UBL5 (Ubiquitin-like protein 5) in Arabidopsis thaliana [Q9FGZ9]

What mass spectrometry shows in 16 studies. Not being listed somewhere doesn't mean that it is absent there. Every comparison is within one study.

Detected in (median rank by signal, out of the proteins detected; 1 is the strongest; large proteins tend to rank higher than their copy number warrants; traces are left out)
* dry seed: rank 800 of 2800 (1 study)
* root: rank 2000 of 7600 (3 studies, 1900 to 4300)
* seed: rank 1600 of 4400 (2 studies, 700 to 2500)
* whole plant: rank 2500 of 8500 (2 studies, 2000 to 3100)
* seedling: rank 2200 of 4900 (5 studies, 1400 to 3300)
* cell suspension culture: rank 2700 of 4800 (1 study)
* shoot: rank 3000 of 5200 (2 studies, 2700 to 3400)

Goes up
* Arabidopsis thaliana plants | nitrogen starvation vs control with nitrogen, in atg7 knockout | 2.2x (n=4)

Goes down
* seeds of Arabidopsis thaliana accession Cvi-0 | imbibed (48 h) vs after-ripened seeds, monosomal fraction | quantified only in Cvi AR mono (n=3)
* 15-day-old Arabidopsis thaliana Col-0 seedlings grown on MS agar with 1% sucrose | cycloheximide (24 h) vs no cycloheximide (24 h), wild type | quantified only in WT 24 h (n=5)
* Arabidopsis thaliana Col-0 plants | nitrogen starvation vs control with nitrogen | 2.2x (n=4)

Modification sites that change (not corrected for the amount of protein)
* K17 ubiquitination (K-ε-GG) (Q9FGZ9): 10-day-old Arabidopsis thaliana seedlings | dexamethasone (10 µM, 6 h, VND7 induction) vs mock, in VND7-VP16-GR line | 1.7x higher (n=4)
* K29 ubiquitination (K-ε-GG) (Q9FGZ9): 10-day-old Arabidopsis thaliana seedlings | dexamethasone (10 µM, 6 h, VND7 induction) vs mock, in VND7-VP16-GR line | 2.1x higher (n=4)